## Mytilus galloprovincialis MGAL_10B074205 Actinin alpha

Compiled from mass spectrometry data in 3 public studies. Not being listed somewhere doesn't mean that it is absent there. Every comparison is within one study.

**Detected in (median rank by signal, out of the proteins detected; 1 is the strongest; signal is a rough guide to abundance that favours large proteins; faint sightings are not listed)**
- hemocytes — rank 14 of 1100 (1 study)
- gill — rank 36 of 3600 (1 study)
- oocytes — rank 440 of 2700 (1 study)